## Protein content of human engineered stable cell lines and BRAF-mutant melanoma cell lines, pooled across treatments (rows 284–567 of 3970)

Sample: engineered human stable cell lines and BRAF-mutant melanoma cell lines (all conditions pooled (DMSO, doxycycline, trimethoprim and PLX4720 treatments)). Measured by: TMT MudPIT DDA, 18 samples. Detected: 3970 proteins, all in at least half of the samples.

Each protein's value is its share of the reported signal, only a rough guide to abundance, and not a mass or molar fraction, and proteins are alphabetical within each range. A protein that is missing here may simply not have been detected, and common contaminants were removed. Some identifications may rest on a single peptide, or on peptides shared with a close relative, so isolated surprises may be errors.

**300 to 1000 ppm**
gene_name	accession
ABCF1	Q8NE71
ACAT1	P24752
ACTN1	P12814
AIMP1	Q12904
ALDH18A1	P54886
ALDH7A1	P49419
ALDH9A1	P49189
ALYREF	Q86V81
ANP32A	P39687
AP2B1	P63010
APEX1	P27695
APRT	P07741
ARHGDIA	P52565
ASNS	P08243
ATAD3A	Q9NVI7
ATP2A2	P16615
ATP5F1C	P36542
ATP5IF1	Q9UII2
ATP5PO	P48047
ATP6V1A	P38606
BAG2	O95816
BAG6	P46379
BANF1	O75531
BCAP31	P51572
BCLAF1	Q9NYF8
BTF3	P20290
BUB3	O43684
BZW1	Q7L1Q6
CACYBP	Q9HB71
CALM3	P0DP25
CALU	O43852
CAP1	Q01518
CAPN2	P17655
CAPZB	P47756
CBR1	P16152
CBX3	Q13185
CCAR1	Q8IX12
CCDC124	Q96CT7
CCDC47	Q96A33
CDC37	Q16543
CDC5L	Q99459
CDK1	P06493
CHCHD3	Q9NX63
CHD4	Q14839
CIAPIN1	Q6FI81
CIRBP	Q14011
CKMT1A	P12532
CLTA	P09496
CNBP	P62633
CNPY2	Q9Y2B0
COPA	P53621
COPB2	P35606
CPNE3	O75131
CS	O75390
CSTF2	P33240
CTNNA1	P35221
CTPS1	P17812
DARS1	P14868
DCTN2	Q13561
DDX18	Q9NVP1
DDX39B	Q13838
DEK	P35659
DIAPH1	O60610
DLD	P09622
DNAJC9	Q8WXX5
DNMT1	P26358
DPYSL3	Q14195
EDF1	O60869
EEA1	Q15075
EEF1D	P29692
EIF2S2	P20042
EIF2S3	P41091
EIF3B	P55884
EIF3G	O75821
EIF3H	O15372
EIF3K	Q9UBQ5
EIF3L	Q9Y262
EIF5B	O60841
ELOB	Q15370
ERH	P84090
ERP29	P30040
ESD	P10768
ETF1	P62495
ETFA	P13804
EWSR1	Q01844
FAF2	Q96CS3
FAM136A	Q96C01
FARSB	Q9NSD9
FKBP10	Q96AY3
FSCN1	Q16658
GLO1	Q04760
GLUD1	P00367
GOT1	P17174
GRSF1	Q12849
GSPT1	P15170
H4C1	P62805
HADH	Q16836
HADHA	P40939
HBS1L	Q9Y450
HCFC1	P51610
HK1	P19367
HMGB2	P26583
HMGCS1	Q01581
HNRNPA2B1	P22626
HNRNPC	P07910
HNRNPDL	O14979
HNRNPL	P14866
HPRT1	P00492
HSD17B10	Q99714
HSD17B4	P51659
HSPH1	Q92598
HUWE1	Q7Z6Z7
IDH1	O75874
IDH3A	P50213
IGF2BP1	Q9NZI8
IGF2BP3	O00425
IGF2R	P11717
IK	Q13123
IMPDH2	P12268
IPO5	O00410
ITGB1	P05556
KARS1	Q15046
KLC2	Q9H0B6
KRT18	P05783
KRT19	P08727
LAP3	P28838
LCP1	P13796
LETM1	O95202
LIMA1	Q9UHB6
LTA4H	P09960
LUC7L2	Q9Y383
MANF	P55145
MARCKSL1	P49006
MARS1	P56192
MAT2A	P31153
MCM4	P33991
MCM5	P33992
MSH6	P52701
MTA2	O94776
MYL6	P60660
NAA15	Q9BXJ9
NARS1	O43776
NCAPD2	Q15021
NDUFS1	P28331
NDUFS8	O00217
NME1	P15531
NNT	Q13423
NSUN2	Q08J23
NUCKS1	Q9H1E3
NUFIP2	Q7Z417
NUP153	P49790
NUP93	Q8N1F7
PAICS	P22234
PARK7	Q99497
PCBP2	Q15366
PDAP1	Q13442
PDHB	P11177
PDLIM1	O00151
PFDN2	Q9UHV9
PFKP	Q01813
PGM1	P36871
PGRMC1	O00264
PIN4	Q9Y237
PNN	Q9H307
PNP	P00491
POR	P16435
PPID	Q08752
PPIF	P30405
PPM1G	O15355
PPP1R12A	O14974
PPP2CA	P67775
PRDX2	P32119
PRPF19	Q9UMS4
PRPF8	Q6P2Q9
PSMA2	P25787
PSMA4	P25789
PSMA5	P28066
PSMB1	P20618
PSMC4	P43686
PSMC6	P62333
PSMD1	Q99460
PSMD11	O00231
PSMD3	O43242
PSMD6	Q15008
PSME3	P61289
PTGES3	Q15185
QARS1	P47897
RAB10	P61026
RAB11B	Q15907
RAB1A	P62820
RAB7A	P51149
RAD23B	P54727
RAD50	Q92878
RBBP7	Q16576
RBM10	P98175
RBM14	Q96PK6
RBM25	P49756
RBM39	Q14498
RBMX	P38159
RCC2	Q9P258
RCN1	Q15293
RDX	P35241
RIF1	Q5UIP0
RNH1	P13489
RPL10	P27635
RPL13	P26373
RPL17	P18621
RPL18	Q07020
RPL22	P35268
RPL30	P62888
RPL37	P61927
RPL7	P18124
RPL9	P32969
RPN1	P04843
RPS10	P46783
RPS11	P62280
RPS12	P25398
RPS15A	P62244
RPS19	P39019
RPS21	P63220
RPS24	P62847
RPS7	P62081
RRM1	P23921
RRP12	Q5JTH9
RSL1D1	O76021
RTRAF	Q9Y224
SART1	O43290
SBDS	Q9Y3A5
SDHB	P21912
SEPTIN7	Q16181
SF1	Q15637
SF3A1	Q15459
SF3B1	O75533
SF3B3	Q15393
SFXN1	Q9H9B4
SGTA	O43765
SH3GL1	Q99961
SLC1A5	Q15758
SLC25A3	Q00325
SLC25A5	P05141
SLK	Q9H2G2
SMARCC2	Q8TAQ2
SMC2	O95347
SNRNP200	O75643
SNRPA1	P09661
SNRPD2	P62316
SNX2	O60749
SRP14	P37108
SRP54	P61011
SRPK1	Q96SB4
SSBP1	Q04837
ST13	P50502
STOML2	Q9UJZ1
STRAP	Q9Y3F4
SUB1	P53999
SYAP1	Q96A49
TBCB	Q99426
THOC2	Q8NI27
THRAP3	Q9Y2W1
TOP1	P11387
TPM4	P67936
TXN	P10599
U2SURP	O15042
UBAP2L	Q14157
UBE2M	P61081
UBR4	Q5T4S7
UCHL1	P09936
UNC45A	Q9H3U1
UPF1	Q92900
UQCRB	P14927
UQCRC1	P31930
USP5	P45974
VAPA	Q9P0L0
VBP1	P61758
WARS1	P23381
WBP11	Q9Y2W2
XPO5	Q9HAV4
XRN2	Q9H0D6
YBX1	P67809
YBX3	P16989
YWHAB	P31946
YWHAG	P61981
YWHAH	Q04917
ZC3H15	Q8WU90